== FKBP16-1 – Peptidyl-prolyl cis-trans isomerase FKBP16-1, chloroplastic, Arabidopsis thaliana ==

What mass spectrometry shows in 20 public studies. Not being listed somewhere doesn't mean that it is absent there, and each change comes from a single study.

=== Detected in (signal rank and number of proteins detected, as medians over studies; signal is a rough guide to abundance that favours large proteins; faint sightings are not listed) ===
- leaf	#930 of 3000 (5 studies, 630 to 1900)
- seedling	#2200 of 5200 (8 studies, middle half 1700 to 2500)
- shoot	#2200 of 4400 (5 studies, 1600 to 3300)
- whole plant	#2300 of 4600 (2 studies, 1900 to 2600)

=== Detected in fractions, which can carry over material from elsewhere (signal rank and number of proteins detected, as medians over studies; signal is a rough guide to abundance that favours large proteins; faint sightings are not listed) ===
- shoot, thylakoids	#420 of 2600 (1 study)

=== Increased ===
- 24 h white light vs 0 h (etiolated) [whole seedlings of Arabidopsis thaliana Col-0 grown 3 days in the dark]: 2× (n=3)
- 48 h white light vs 0 h (etiolated) [whole seedlings of Arabidopsis thaliana Col-0 grown 3 days in the dark]: 3× (n=3)
- 72 h white light vs 0 h (etiolated) [whole seedlings of Arabidopsis thaliana Col-0 grown 3 days in the dark]: 3.1× (n=3)
- 96 h white light vs 0 h (etiolated) [whole seedlings of Arabidopsis thaliana Col-0 grown 3 days in the dark]: 3× (n=3)

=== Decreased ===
- combined high light and chilling stress (72 h) vs control conditions, in Col-0 [rosette leaves of Arabidopsis thaliana Col-0 plants]: 1.5× (n=3)
- gun1-101 clpc1 double mutant (20 days) vs wild type (11 days) [seedlings of Arabidopsis thaliana Col-0]: 2.5× (n=3)
- carbon starvation vs control with carbon, in atg7 knockout [Arabidopsis thaliana plants]: 2.2× (n=4)
- nitrogen starvation vs control with nitrogen, in atg7 knockout [Arabidopsis thaliana plants]: 17× (n=4)
- carbon starvation vs control with carbon, in atg8 nine-gene mutant [Arabidopsis thaliana plants]: 2.4× (n=4)
- nitrogen starvation vs control with nitrogen, in atg8 nine-gene mutant [Arabidopsis thaliana plants]: 2.1× (n=4)